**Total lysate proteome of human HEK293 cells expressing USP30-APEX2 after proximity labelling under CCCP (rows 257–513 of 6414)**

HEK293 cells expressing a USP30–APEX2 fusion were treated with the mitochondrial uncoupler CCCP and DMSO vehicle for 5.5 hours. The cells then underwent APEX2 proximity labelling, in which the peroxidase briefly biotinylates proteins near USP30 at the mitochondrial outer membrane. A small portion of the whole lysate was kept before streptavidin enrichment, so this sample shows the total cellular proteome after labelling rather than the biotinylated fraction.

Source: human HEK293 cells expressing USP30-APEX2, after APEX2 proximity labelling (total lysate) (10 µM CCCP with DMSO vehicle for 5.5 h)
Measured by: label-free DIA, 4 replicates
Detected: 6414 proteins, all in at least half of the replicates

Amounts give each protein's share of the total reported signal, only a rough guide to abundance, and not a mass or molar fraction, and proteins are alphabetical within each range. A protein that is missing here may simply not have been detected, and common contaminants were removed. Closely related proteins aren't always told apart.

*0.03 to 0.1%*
gene	protein name
ABCB6	ATP-binding cassette sub-family B member 6
ACAT1	Acetyl-CoA acetyltransferase, mitochondrial
ACLY	ATP-citrate synthase
ACP1	Low molecular weight phosphotyrosine protein phosphatase
ACTR1A	Alpha-centractin
AHSA1	Activator of 90 kDa heat shock protein ATPase homolog 1
AK2	Adenylate kinase 2, mitochondrial
AKR1B1	Aldo-keto reductase family 1 member B1
ALDH18A1	Delta-1-pyrroline-5-carboxylate synthase
ALDH7A1	Alpha-aminoadipic semialdehyde dehydrogenase
ALYREF	THO complex subunit 4
ANP32B	Acidic leucine-rich nuclear phosphoprotein 32 family member B
ANXA2	Annexin A2
ARHGDIA	Rho GDP-dissociation inhibitor 1
ATIC	Bifunctional purine biosynthesis protein ATIC
ATP1A1	Sodium/potassium-transporting ATPase subunit alpha-1
ATP2A2	Sarcoplasmic/endoplasmic reticulum calcium ATPase 2
ATP5F1C	ATP synthase F(1) complex subunit gamma, mitochondrial
ATP5F1D	ATP synthase F(1) complex subunit delta, mitochondrial
ATP5IF1	ATPase inhibitor, mitochondrial
ATP5ME	ATP synthase F(0) complex subunit e, mitochondrial
ATP5PD	ATP synthase peripheral stalk subunit d, mitochondrial
ATP5PO	ATP synthase peripheral stalk subunit OSCP, mitochondrial
BCAP31	B-cell receptor-associated protein 31
BCLAF1	Bcl-2-associated transcription factor 1
BICD2	Protein bicaudal D homolog 2
BOLA2	BolA-like protein 2
BSG	Basigin
CALU	Calumenin
CAND1	Cullin-associated NEDD8-dissociated protein 1
CAP1	Adenylyl cyclase-associated protein 1
CBR1	Carbonyl reductase [NADPH] 1
CBX3	Chromobox protein homolog 3
CCT5	T-complex protein 1 subunit epsilon
CCT7	T-complex protein 1 subunit eta
CDC37	Hsp90 co-chaperone Cdc37
CDK1	Cyclin-dependent kinase 1
CLIC1	Chloride intracellular channel protein 1
CLTA	Clathrin light chain A
COPA	Coatomer subunit alpha
COX4I1	Cytochrome c oxidase subunit 4 isoform 1, mitochondrial
COX6C	Cytochrome c oxidase subunit 6C
CS	Citrate synthase, mitochondrial
CTTN	Src substrate cortactin
CWC22	Pre-mRNA-splicing factor CWC22 homolog
CYB5R3	NADH-cytochrome b5 reductase 3
DARS1	Aspartate--tRNA ligase, cytoplasmic
DCTN2	Dynactin subunit 2
DDB1	DNA damage-binding protein 1
DDT	D-dopachrome decarboxylase
DDX1	ATP-dependent RNA helicase DDX1
DDX21	Nucleolar RNA helicase 2
DDX3X	ATP-dependent RNA helicase DDX3X
DHX15	ATP-dependent RNA helicase DHX15
DNAJC8	DnaJ homolog subfamily C member 8
DYNC1H1	Cytoplasmic dynein 1 heavy chain 1
DYNLL1	Dynein light chain 1, cytoplasmic
EEF1D	Elongation factor 1-delta
EIF2S1	Eukaryotic translation initiation factor 2 subunit 1
EIF3A	Eukaryotic translation initiation factor 3 subunit A
EIF3B	Eukaryotic translation initiation factor 3 subunit B
EIF3D	Eukaryotic translation initiation factor 3 subunit D
EIF3E	Eukaryotic translation initiation factor 3 subunit E
EIF3L	Eukaryotic translation initiation factor 3 subunit L
EIF4A3	Eukaryotic initiation factor 4A-III
EIF4B	Eukaryotic translation initiation factor 4B
EIF4H	Eukaryotic translation initiation factor 4H
EIF6	Eukaryotic translation initiation factor 6
ELAVL1	ELAV-like protein 1
EMD	Emerin
EPRS1	Bifunctional glutamate/proline--tRNA ligase
ETFA	Electron transfer flavoprotein subunit alpha, mitochondrial
ETFB	Electron transfer flavoprotein subunit beta
EZR	Ezrin
FABP5	Fatty acid-binding protein 5
FBL	rRNA 2'-O-methyltransferase fibrillarin
FDPS	Farnesyl pyrophosphate synthase
FEN1	Flap endonuclease 1
FKBP3	Peptidyl-prolyl cis-trans isomerase FKBP3
FKBP4	Peptidyl-prolyl cis-trans isomerase FKBP4
FLNA	Filamin-A
FSCN1	Fascin
FUBP1	Far upstream element-binding protein 1
G3BP1	Ras GTPase-activating protein-binding protein 1
GART	Trifunctional purine biosynthetic protein adenosine-3
GNAS	Guanine nucleotide-binding protein G(s) subunit alpha isoforms XLas
H1-0	Histone H1.0
H1-10	Histone H1.10
HACD3	Very-long-chain (3R)-3-hydroxyacyl-CoA dehydratase 3
HDAC2	Histone deacetylase 2
HMGA1	High mobility group protein HMG-I/HMG-Y
HMGB1	High mobility group protein B1
HMGB2	High mobility group protein B2
HMGB3	High mobility group protein B3
HMGN2	Non-histone chromosomal protein HMG-17
HNRNPA0	Heterogeneous nuclear ribonucleoprotein A0
HNRNPA3	Heterogeneous nuclear ribonucleoprotein A3
HPRT1	Hypoxanthine-guanine phosphoribosyltransferase
HSD17B10	3-hydroxyacyl-CoA dehydrogenase type-2
HSPA4	Heat shock 70 kDa protein 4
HSPA5	Endoplasmic reticulum chaperone BiP
IGF2BP1	Insulin-like growth factor 2 mRNA-binding protein 1
IPO5	Importin-5
JPT2	Jupiter microtubule associated homolog 2
KPNA2	Importin subunit alpha-1
LANCL1	Glutathione S-transferase LANCL1
LMAN2	Vesicular integral-membrane protein VIP36
LMNB2	Lamin-B2
LRPPRC	Leucine-rich PPR motif-containing protein, mitochondrial
LRRC59	Leucine-rich repeat-containing protein 59
MAGOH	Protein mago nashi homolog
MAPRE1	Microtubule-associated protein RP/EB family member 1
MARCKS	Myristoylated alanine-rich C-kinase substrate
MARCKSL1	MARCKS-related protein
MATR3	Matrin-3
MCM3	DNA replication licensing factor MCM3
MT-CO2	Cytochrome c oxidase subunit 2
MYL12B/MYL12A	Myosin regulatory light chain 12B
MYL6	Myosin light polypeptide 6
NACA	Nascent polypeptide-associated complex subunit alpha, muscle-specific form
NAP1L4	Nucleosome assembly protein 1-like 4
NARS1	Asparagine--tRNA ligase, cytoplasmic
NAXE	NAD(P)H-hydrate epimerase
NDUFS2	NADH dehydrogenase [ubiquinone] iron-sulfur protein 2, mitochondrial
NEDD8	Ubiquitin-like protein NEDD8
NPEPPS	Puromycin-sensitive aminopeptidase
NUCKS1	Nuclear ubiquitous casein and cyclin-dependent kinase substrate 1
NUTF2	Nuclear transport factor 2
OAT	Ornithine aminotransferase, mitochondrial
P4HB	Protein disulfide-isomerase
PABPC4	Polyadenylate-binding protein 4
PCBP1	Poly(rC)-binding protein 1
PCMT1	Protein-L-isoaspartate(D-aspartate) O-methyltransferase
PDCD5	Programmed cell death protein 5
PDIA6	Protein disulfide-isomerase A6
PDLIM1	PDZ and LIM domain protein 1
PDS5B	Sister chromatid cohesion protein PDS5 homolog B
PFDN2	Prefoldin subunit 2
PFKP	ATP-dependent 6-phosphofructokinase, platelet type
PGRMC1	Membrane-associated progesterone receptor component 1
PPA1	Inorganic pyrophosphatase
PPA2	Inorganic pyrophosphatase 2, mitochondrial
PPP2R1A	Serine/threonine-protein phosphatase 2A 65 kDa regulatory subunit A alpha isoform
PRC1	Protein regulator of cytokinesis 1
PRDX4	Peroxiredoxin-4
PRDX5	Peroxiredoxin-5, mitochondrial
PRKCSH	Glucosidase 2 subunit beta
PRKDC	DNA-dependent protein kinase catalytic subunit
PRPF19	Pre-mRNA-processing factor 19
PRPS1	Ribose-phosphate pyrophosphokinase 1
PSAT1	Phosphoserine aminotransferase
PSMA2	Proteasome subunit alpha type-2
PSMA3	Proteasome subunit alpha type-3
PSMA4	Proteasome subunit alpha type-4
PSMA5	Proteasome subunit alpha type-5
PSMA6	Proteasome subunit alpha type-6
PSMA7	Proteasome subunit alpha type-7
PSMB1	Proteasome subunit beta type-1
PSMB4	Proteasome subunit beta type-4
PSMB6	Proteasome subunit beta type-6
PSMB7	Proteasome subunit beta type-7
PSMC1	26S proteasome regulatory subunit 4
PSMC3	26S proteasome regulatory subunit 6A
PSMC4	26S proteasome regulatory subunit 6B
PSMD11	26S proteasome non-ATPase regulatory subunit 11
PSME3	Proteasome activator complex subunit 3
PTBP2	Polypyrimidine tract-binding protein 2
PTGES3	Prostaglandin E synthase 3
PTMS	Parathymosin
RAB11B	Ras-related protein Rab-11B
RAB1A	Ras-related protein Rab-1A
RAB5C	Ras-related protein Rab-5C
RAB7A	Ras-related protein Rab-7a
RAD23B	UV excision repair protein RAD23 homolog B
RALY	RNA-binding protein Raly
RAP1A	Ras-related protein Rap-1A
RARS1	Arginine--tRNA ligase, cytoplasmic
RBBP7	Histone-binding protein RBBP7
RCC2	Protein RCC2
RCN1	Reticulocalbin-1
RPAP3	RNA polymerase II-associated protein 3
RPL13A	Large ribosomal subunit protein uL13
RPL18A	Large ribosomal subunit protein eL20
RPL21	Large ribosomal subunit protein eL21
RPL24	Large ribosomal subunit protein eL24
RPL36A	Large ribosomal subunit protein eL42
RPN1	Dolichyl-diphosphooligosaccharide--protein glycosyltransferase subunit 1
RPS21	Small ribosomal subunit protein eS21
RPS24	Small ribosomal subunit protein eS24
RPS26	Small ribosomal subunit protein eS26
RPS27	Small ribosomal subunit protein eS27
RSL1D1	Ribosomal L1 domain-containing protein 1
RUVBL1	RuvB-like 1
RUVBL2	RuvB-like 2
SAP18	Histone deacetylase complex subunit SAP18
SAR1A	Small COPII coat GTPase SAR1A
SARNP	SAP domain-containing ribonucleoprotein
SF3B3	Splicing factor 3B subunit 3
SLC25A24	Mitochondrial adenyl nucleotide antiporter SLC25A24
SLC25A3	Solute carrier family 25 member 3
SND1	Staphylococcal nuclease domain-containing protein 1
SNRNP70	U1 small nuclear ribonucleoprotein 70 kDa
SNRPA1	U2 small nuclear ribonucleoprotein A'
SNRPGP15/SNRPG	Putative small nuclear ribonucleoprotein G-like protein 15
SRI	Sorcin
SRM	Spermidine synthase
SRP14	Signal recognition particle 14 kDa protein
SRP9	Signal recognition particle 9 kDa protein
SRSF9	Serine/arginine-rich splicing factor 9
SSB	Lupus La protein
SSBP1	Single-stranded DNA-binding protein, mitochondrial
ST13	Hsc70-interacting protein
SUB1	Activated RNA polymerase II transcriptional coactivator p15
SUPT16H	FACT complex subunit SPT16
SYNCRIP	Heterogeneous nuclear ribonucleoprotein Q
TARS1	Threonine--tRNA ligase 1, cytoplasmic
TMPO	Lamina-associated polypeptide 2, isoform alpha
TOP1	DNA topoisomerase 1
TPM3	Tropomyosin alpha-3 chain
TRA2B	Transformer-2 protein homolog beta
TRAP1	Heat shock protein 75 kDa, mitochondrial
TRIM28	Transcription intermediary factor 1-beta
TRPC1	Short transient receptor potential channel 1
TUBB2B	Tubulin beta-2B chain
UBA2	SUMO-activating enzyme subunit 2
UBE2L3	Ubiquitin-conjugating enzyme E2 L3
UBE2M	NEDD8-conjugating enzyme Ubc12
UBE2N	Ubiquitin-conjugating enzyme E2 N
UBE2V1	Ubiquitin-conjugating enzyme E2 variant 1
UBE2V2	Ubiquitin-conjugating enzyme E2 variant 2
VAT1	Synaptic vesicle membrane protein VAT-1 homolog
VDAC3	Non-selective voltage-gated ion channel VDAC3
VTA1	Vacuolar protein sorting-associated protein VTA1 homolog
YBX3	Y-box-binding protein 3
YWHAG	14-3-3 protein gamma
YWHAQ	14-3-3 protein theta

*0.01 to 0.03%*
symbol	description
ANXA6	Annexin A6
ATP1B3	Sodium/potassium-transporting ATPase subunit beta-3
BTF3	Transcription factor BTF3
CBX1	Chromobox protein homolog 1
DDOST	Dolichyl-diphosphooligosaccharide--protein glycosyltransferase 48 kDa subunit
EDF1	Endothelial differentiation-related factor 1
EIF4G1	Eukaryotic translation initiation factor 4 gamma 1
HLA-C	HLA class I histocompatibility antigen, C alpha chain
ISYNA1	Inositol-3-phosphate synthase 1
OLA1	Obg-like ATPase 1
PCNP	PEST proteolytic signal-containing nuclear protein
PDHA1	Pyruvate dehydrogenase E1 component subunit alpha, somatic form, mitochondrial
PIN1	Peptidyl-prolyl cis-trans isomerase NIMA-interacting 1
PRMT1	Protein arginine N-methyltransferase 1
PSMB2	Proteasome subunit beta type-2
RBM3	RNA-binding protein 3
SLC25A6	ADP/ATP translocase 3
SNRPA	U1 small nuclear ribonucleoprotein A
SRSF6	Serine/arginine-rich splicing factor 6
TXNDC17	Thioredoxin domain-containing protein 17
U2AF1	Splicing factor U2AF 35 kDa subunit